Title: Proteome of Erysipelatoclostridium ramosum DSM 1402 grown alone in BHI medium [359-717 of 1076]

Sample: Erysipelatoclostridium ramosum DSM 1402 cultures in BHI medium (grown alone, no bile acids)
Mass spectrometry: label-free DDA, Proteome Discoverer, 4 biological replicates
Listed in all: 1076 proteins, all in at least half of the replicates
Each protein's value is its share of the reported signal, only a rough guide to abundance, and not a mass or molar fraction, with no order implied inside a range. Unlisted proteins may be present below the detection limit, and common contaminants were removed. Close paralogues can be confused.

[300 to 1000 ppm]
deoB phosphopentomutase
glgB 1,4-alpha-glucan branching protein GlgB
mnmG tRNA uridine-5-carboxymethylaminomethyl(34) synthesis enzyme MnmG
nfo deoxyribonuclease IV
nrdD anaerobic ribonucleoside-triphosphate reductase
uvrB excinuclease ABC subunit UvrB
WP_003535045.1 ParB/RepB/Spo0J family partition protein
WP_003537294.1 V-type ATP synthase subunit I
WP_003539066.1 purine-nucleoside phosphorylase
WP_008791516.1 ATP-binding cassette domain-containing protein

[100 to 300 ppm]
accB acetyl-CoA carboxylase biotin carboxyl carrier protein
alr alanine racemase
aroB 3-dehydroquinate synthase
asnA aspartate--ammonia ligase
asrB anaerobic sulfite reductase subunit AsrB
atpH F0F1 ATP synthase subunit delta
cmk (d)CMP kinase
cutC copper homeostasis protein CutC
cysK cysteine synthase A
cysS cysteine--tRNA ligase
ddl D-alanine--D-alanine ligase
def peptide deformylase
deoC deoxyribose-phosphate aldolase
deoD purine-nucleoside phosphorylase
dxr 1-deoxy-D-xylulose-5-phosphate reductoisomerase
eno phosphopyruvate hydratase
ezrA septation ring formation regulator EzrA
fabH ketoacyl-ACP synthase III
fmt_2 methionyl-tRNA formyltransferase
folA dihydrofolate reductase
fucO lactaldehyde reductase
fus elongation factor G
gatC Asp-tRNA(Asn)/Glu-tRNA(Gln) amidotransferase subunit GatC
gmk guanylate kinase
gpsA NAD(P)-dependent glycerol-3-phosphate dehydrogenase
hcp hydroxylamine reductase
hisD histidinol dehydrogenase
hisI bifunctional phosphoribosyl-AMP cyclohydrolase/phosphoribosyl-ATP diphosphatase HisIE
hslO Hsp33 family molecular chaperone HslO
hydG [FeFe] hydrogenase H-cluster radical SAM maturase HydG
ispG flavodoxin-dependent (E)-4-hydroxy-3-methylbut-2-enyl-diphosphate synthase
lacF PTS lactose/cellobiose transporter subunit IIA
ldh L-lactate dehydrogenase
metAA homoserine O-succinyltransferase
metF methylenetetrahydrofolate reductase
mgsA methylglyoxal synthase
mngB mannosylglycerate hydrolase
mnmA tRNA 2-thiouridine(34) synthase MnmA
murD UDP-N-acetylmuramoyl-L-alanine--D-glutamate ligase
mutM DNA-formamidopyrimidine glycosylase
nadA quinolinate synthase NadA
obgE
parE DNA topoisomerase IV subunit B
pfp 6-phosphofructokinase
plsX phosphate acyltransferase PlsX
polA DNA polymerase I
prfC peptide chain release factor 3
proC pyrroline-5-carboxylate reductase
purE 5-(carboxyamino)imidazole ribonucleotide mutase
purF amidophosphoribosyltransferase
pyrC dihydroorotase
pyrK dihydroorotate dehydrogenase electron transfer subunit
queA tRNA preQ1(34) S-adenosylmethionine ribosyltransferase-isomerase QueA
queF preQ(1) synthase
rfbD dTDP-4-dehydrorhamnose reductase
rlmB 23S rRNA (guanosine(2251)-2'-O)-methyltransferase RlmB
rlmN 23S rRNA (adenine(2503)-C(2))-methyltransferase RlmN
rnc ribonuclease III
rpiB ribose 5-phosphate isomerase B
rpmJ 50S ribosomal protein L36
rsmH 16S rRNA (cytosine(1402)-N(4))-methyltransferase RsmH
ruvX Holliday junction resolvase RuvX
smc chromosome segregation protein SMC
soj AAA family ATPase
ssb single-stranded DNA-binding protein
tgt tRNA guanosine(34) transglycosylase Tgt
thyA thymidylate synthase
topA type I DNA topoisomerase
trpS tryptophan--tRNA ligase
WP_003534545.1 hypothetical protein
WP_003534800.1 aminotransferase class I/II-fold pyridoxal phosphate-dependent enzyme
WP_003534828.1 M24 family metallopeptidase
WP_003534857.1 ROK family protein
WP_003534861.1 PRD domain-containing protein
WP_003534890.1 phosphodiesterase
WP_003534897.1 glutaredoxin
WP_003535043.1 ABC transporter ATP-binding protein
WP_003535081.1 response regulator transcription factor
WP_003535281.1 saccharopine dehydrogenase family protein
WP_003535406.1 LCP family protein
WP_003535961.1 thioredoxin-dependent thiol peroxidase
WP_003536088.1 ABC transporter ATP-binding protein
WP_003536104.1 hypothetical protein
WP_003536108.1 M42 family metallopeptidase
WP_003536114.1 DUF1846 domain-containing protein
WP_003536136.1 glycoside hydrolase family 1 protein
WP_003536269.1 dUTP diphosphatase
WP_003536272.1 DegV family protein
WP_003536378.1 type IV pilus twitching motility protein PilT
WP_003536565.1 DivIVA domain-containing protein
WP_003536585.1 TrkA family potassium uptake protein
WP_003536651.1 RluA family pseudouridine synthase
WP_003536653.1 dCMP deaminase family protein
WP_003536743.1 Asp23/Gls24 family envelope stress response protein
WP_003536781.1 nicotinate phosphoribosyltransferase
WP_003536859.1 energy-coupling factor transporter ATPase
WP_003536860.1 energy-coupling factor transporter ATPase
WP_003536973.1 Cof-type HAD-IIB family hydrolase
WP_003537074.1 TIGR00266 family protein
WP_003537076.1 lactonase family protein
WP_003537080.1 Lrp/AsnC family transcriptional regulator
WP_003537149.1 hypothetical protein
WP_003537204.1 glutathione peroxidase
WP_003537465.1 hypothetical protein
WP_003537485.1 MBL fold metallo-hydrolase
WP_003537583.1 metal-dependent transcriptional regulator
WP_003537934.1 rRNA pseudouridine synthase
WP_003538039.1 hypothetical protein
WP_003538047.1 SUF system NifU family Fe-S cluster assembly protein
WP_003538090.1 HAD family phosphatase
WP_003538140.1 cold-shock protein
WP_003538145.1 nitroreductase family protein
WP_003538184.1 Xaa-Pro peptidase family protein
WP_003538209.1 response regulator transcription factor
WP_003538219.1 KH domain-containing protein
WP_003538268.1 hypothetical protein
WP_003538395.1 insulinase family protein
WP_003538396.1 insulinase family protein
WP_003538528.1 ABC transporter ATP-binding protein
WP_003538675.1 amidophosphoribosyltransferase
WP_003538716.1 Gfo/Idh/MocA family oxidoreductase
WP_003539007.1 GNAT family N-acetyltransferase
WP_003539210.1 GntR family transcriptional regulator
WP_003539586.1 acetolactate synthase small subunit
WP_008791115.1 anaerobic ribonucleoside triphosphate reductase
WP_008791194.1 aldo/keto reductase
WP_008791264.1 PTS glucose transporter subunit IIA
WP_008791404.1 5-methyltetrahydropteroyltriglutamate--homocysteine S-methyltransferase
WP_008791489.1 flavin reductase
WP_008791514.1 hypothetical protein
WP_008791777.1 transporter substrate-binding domain-containing protein
WP_008792071.1 Stk1 family PASTA domain-containing Ser/Thr kinase
WP_008792242.1 hypothetical protein
WP_008793068.1 C40 family peptidase
WP_008793108.1 aminotransferase class I/II-fold pyridoxal phosphate-dependent enzyme
WP_009008492.1 flotillin
WP_009008735.1 beta-Ala-His dipeptidase
WP_009304137.1 transketolase
WP_009304170.1 M42 family metallopeptidase
WP_009305283.1 aldehyde ferredoxin oxidoreductase
WP_009306400.1 elongation factor G
WP_009306419.1 ATP-dependent Clp protease ATP-binding subunit
WP_009609124.1 pyruvate, phosphate dikinase
WP_015759901.1 phosphoribosylformylglycinamidine synthase
WP_015760322.1 cold-shock protein
WP_015761450.1 N(G),N(G)-dimethylarginine dimethylaminohydrolase
WP_022007747.1 bifunctional oligoribonuclease/PAP phosphatase NrnA
WP_029481661.1 aminopeptidase
WP_040434194.1 prepilin-type N-terminal cleavage/methylation domain-containing protein
WP_118672295.1 Fe-S-containing hydro-lyase
WP_201899733.1 glycosyltransferase family 2 protein
WP_201899925.1 O-acetylhomoserine aminocarboxypropyltransferase/cysteine synthase
WP_201900221.1 Wzz/FepE/Etk N-terminal domain-containing protein
WP_201900261.1 MetQ/NlpA family ABC transporter substrate-binding protein
WP_201900375.1 ribonuclease J
WP_201900441.1 PTS sugar transporter subunit IIA
WP_201900508.1 aldo/keto reductase
WP_224209094.1 hypothetical protein
WP_229107961.1 acetyl-CoA carboxylase, carboxyltransferase subunit beta
WP_233637944.1 RluA family pseudouridine synthase
xpt xanthine phosphoribosyltransferase
yaaA S4 domain-containing protein YaaA
ybeY rRNA maturation RNase YbeY
yhbY ribosome assembly RNA-binding protein YhbY

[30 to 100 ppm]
apt adenine phosphoribosyltransferase
argC N-acetyl-gamma-glutamyl-phosphate reductase
argJ bifunctional ornithine acetyltransferase/N-acetylglutamate synthase
aspC pyridoxal phosphate-dependent aminotransferase
asrA anaerobic sulfite reductase subunit AsrA
asrC sulfite reductase subunit C
coaE dephospho-CoA kinase
dapB 4-hydroxy-tetrahydrodipicolinate reductase
dapF diaminopimelate epimerase
dnaA chromosomal replication initiator protein DnaA
dnaX DNA polymerase III subunit gamma/tau
engB ribosome biogenesis GTP-binding protein YihA/YsxC
era
frlR GntR family transcriptional regulator
fsaB_1 fructose-6-phosphate aldolase
ftsA cell division protein FtsA
galK galactokinase
hemC hydroxymethylbilane synthase
hflB ATP-dependent zinc metalloprotease FtsH
hisA 1-(5-phosphoribosyl)-5-[(5-phosphoribosylamino)methylideneamino]imidazole-4-carboxamide isomerase
hisF imidazole glycerol phosphate synthase subunit HisF
hrcA heat-inducible transcriptional repressor HrcA
luxS S-ribosylhomocysteine lyase
lytR_1 LCP family protein
map type I methionyl aminopeptidase
metE 5-methyltetrahydropteroyltriglutamate--homocysteine S-methyltransferase
miaA tRNA (adenosine(37)-N6)-dimethylallyltransferase MiaA
miaB tRNA (N6-isopentenyl adenosine(37)-C2)-methylthiotransferase MiaB
mreC rod shape-determining protein MreC
murE UDP-N-acetylmuramoyl-L-alanyl-D-glutamate--2,6-diaminopimelate ligase
murG undecaprenyldiphospho-muramoylpentapeptide beta-N-acetylglucosaminyltransferase
mutL DNA mismatch repair endonuclease MutL
mutS DNA mismatch repair protein MutS
mutS2 endonuclease MutS2
nadE NAD(+) synthase
nnrD bifunctional ADP-dependent NAD(P)H-hydrate dehydratase/NAD(P)H-hydrate epimerase
nrdG anaerobic ribonucleoside-triphosphate reductase activating protein
paaK phenylacetate--CoA ligase
pepF oligoendopeptidase F
polC PolC-type DNA polymerase III
potA ABC transporter ATP-binding protein
prfB peptide chain release factor 2
proB glutamate 5-kinase
pta phosphate acetyltransferase
pth aminoacyl-tRNA hydrolase
queD 6-carboxytetrahydropterin synthase QueD
rapZ RNase adapter RapZ
rbfA 30S ribosome-binding factor RbfA
rdgB RdgB/HAM1 family non-canonical purine NTP pyrophosphatase
recR recombination mediator RecR
recX RecX family transcriptional regulator
rho transcription termination factor Rho
rimP ribosome maturation factor RimP
rlmCD_3 23S rRNA (uracil(1939)-C(5))-methyltransferase RlmD
rnhC ribonuclease HIII
rpe ribulose-phosphate 3-epimerase
rplF 50S ribosomal protein L6
rpsT 30S ribosomal protein S20
rsfS ribosome silencing factor
srtB class B sortase
sufS cysteine desulfurase
tagD glycerol-3-phosphate cytidylyltransferase
tdk thymidine kinase
thrB homoserine kinase
tmk dTMP kinase
treP PTS system trehalose-specific EIIBC component
trmFO methylenetetrahydrofolate--tRNA-(uracil(54)-C(5))-methyltransferase (FADH(2)-oxidizing) TrmFO
trpC indole-3-glycerol phosphate synthase TrpC
WP_003534396.1 YmdB family metallophosphoesterase
WP_003534410.1 helix-turn-helix domain-containing protein
WP_003534463.1 hypothetical protein
WP_003534472.1 LacI family DNA-binding transcriptional regulator
WP_003534565.1 PhoH family protein
WP_003534589.1 hypothetical protein
WP_003534633.1 WYL domain-containing protein
WP_003534893.1 GyrI-like domain-containing protein
WP_003534905.1 cytidylate kinase-like family protein
WP_003535006.1 replicative DNA helicase
WP_003535030.1 6-phospho-beta-glucosidase
WP_003535073.1 hypothetical protein
WP_003535235.1 Cof-type HAD-IIB family hydrolase
WP_003535425.1 YggS family pyridoxal phosphate-dependent enzyme
WP_003535465.1 stage 0 sporulation family protein
WP_003535530.1 Jag N-terminal domain-containing protein
WP_003535839.1 family 1 glycosylhydrolase
WP_003536128.1 ATP-grasp domain-containing protein
WP_003536129.1 esterase family protein
WP_003536142.1 FAD-dependent oxidoreductase
WP_003536175.1 sucrose-specific PTS transporter subunit IIBC
WP_003536186.1 PTS sugar transporter subunit IIB
WP_003536342.1 nitroreductase family protein
WP_003536433.1 Cof-type HAD-IIB family hydrolase
WP_003536455.1 hypothetical protein
WP_003536643.1 DUF1836 domain-containing protein
WP_003536783.1 prephenate dehydrogenase
WP_003536784.1 XRE family transcriptional regulator
WP_003537082.1 aminotransferase class I/II-fold pyridoxal phosphate-dependent enzyme
WP_003537356.1 hypothetical protein
WP_003537544.1 aldo/keto reductase
WP_003537650.1 molybdopterin-binding protein
WP_003537718.1 cysteine hydrolase family protein
WP_003537719.1 metalloregulator ArsR/SmtB family transcription factor
WP_003537798.1 UPF0223 family protein
WP_003537812.1 ATP-dependent helicase
WP_003537932.1 4Fe-4S dicluster domain-containing protein
WP_003537960.1 helix-turn-helix domain-containing protein
WP_003538038.1 HIT family protein
WP_003538214.1 DNA-binding protein
WP_003538244.1 YlxR family protein
WP_003538307.1 polyprenyl synthetase family protein
WP_003538357.1 ATP-binding protein
WP_003538362.1 ACT domain-containing protein
WP_003538394.1 DUF896 domain-containing protein
WP_003538450.1 Stp1/IreP family PP2C-type Ser/Thr phosphatase
WP_003538554.1 GNAT family N-acetyltransferase
WP_003538631.1 PHP domain-containing protein
WP_003538642.1 HAD-IIB family hydrolase
WP_003538765.1 cupin domain-containing protein
WP_003539215.1 ABC-F family ATP-binding cassette domain-containing protein
WP_003539273.1 PH domain-containing protein
WP_003539342.1 ATP-dependent 6-phosphofructokinase
WP_003539461.1 HAD family phosphatase
WP_003539517.1 PTS sugar transporter subunit IIB
WP_003539612.1 PHP domain-containing protein
WP_008791272.1 chitin disaccharide deacetylase
WP_008791330.1 glycoside hydrolase family 32 protein
WP_008791392.1 class D sortase
WP_008791552.1 methionine synthase
WP_008791714.1 lactate utilization protein
WP_008791739.1 Asp23/Gls24 family envelope stress response protein
WP_008791814.1 ATP-binding cassette domain-containing protein
WP_008791890.1 SufD family Fe-S cluster assembly protein
WP_008791899.1 glycosyltransferase
WP_008792104.1 PTS transporter subunit EIIB
WP_008792382.1 DHH family phosphoesterase
WP_008792590.1 ACT domain-containing protein
WP_008792745.1 HU family DNA-binding protein
WP_008792750.1 ROK family protein
WP_008792776.1 TIGR03905 family TSCPD domain-containing protein
WP_008792789.1 transcriptional regulator
WP_009008533.1 anaerobic ribonucleoside-triphosphate reductase
WP_009299969.1 Cof-type HAD-IIB family hydrolase
WP_009300020.1 M20 family metallopeptidase
WP_009300605.1 metal-dependent transcriptional regulator
WP_009304138.1 transketolase
WP_009304313.1 phosphoglycerate dehydrogenase
WP_009305338.1 aldolase
WP_009305342.1 YtxH domain-containing protein
WP_009305370.1 demethoxyubiquinone hydroxylase family protein
WP_009305371.1 bacteriocin family protein
WP_009305662.1 citrate/2-methylcitrate synthase
WP_009305830.1 response regulator transcription factor
WP_009305994.1 Hsp20/alpha crystallin family protein
WP_009306016.1 IMP dehydrogenase
WP_009306187.1 polyprenyl synthetase family protein
WP_009306265.1 DUF1846 domain-containing protein
WP_009306310.1 aminotransferase
WP_009306911.1 hypothetical protein
WP_009306987.1 amino acid-binding protein
WP_009607829.1 ABC transporter substrate-binding protein
WP_009607965.1 molybdopterin-dependent oxidoreductase
WP_009608513.1 phosphoenolpyruvate carboxylase
WP_009608606.1 RidA family protein
WP_009608991.1 Rrf2 family transcriptional regulator
WP_020994476.1 CamS family sex pheromone protein
WP_022008006.1 fructose bisphosphate aldolase
WP_029479942.1 U32 family peptidase
WP_050754559.1 hypothetical protein
WP_117561277.1 homocysteine S-methyltransferase family protein
WP_118143319.1 ABC transporter ATP-binding protein
WP_201899562.1 zinc ribbon domain-containing protein
WP_201899597.1 glycoside hydrolase family 32 protein
WP_201899945.1 DUF362 domain-containing protein
WP_201899955.1 glycoside hydrolase family 1 protein
WP_201900087.1 ATP-grasp domain-containing protein
WP_201900096.1 glycogen/starch/alpha-glucan phosphorylase
WP_201900235.1 VOC family protein
WP_201900400.1 NAD(P)-dependent oxidoreductase
WP_201900427.1 1-deoxy-D-xylulose-5-phosphate synthase
WP_201900446.1 ROK family protein
WP_201900450.1 D-2-hydroxyacid dehydrogenase
WP_201900457.1 hypothetical protein
WP_233637979.1 DUF134 domain-containing protein
WP_233637988.1 L,D-transpeptidase/peptidoglycan binding protein
yidA_4 Cof-type HAD-IIB family hydrolase